== Caenorhabditis elegans Major sperm protein 78 (msp-78) ==

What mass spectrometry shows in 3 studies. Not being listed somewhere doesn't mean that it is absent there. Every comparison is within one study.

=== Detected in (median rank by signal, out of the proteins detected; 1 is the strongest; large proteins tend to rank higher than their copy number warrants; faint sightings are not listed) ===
whole body [rank 1200 of 4900 (2 studies, 510 to 2000)]
intestine [rank 1300 of 2200 (1 study)]

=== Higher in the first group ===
whole adult C. elegans worms; daf-2(e1370) vs wild type, both at day 15 of adulthood: 2.5-fold (n=4)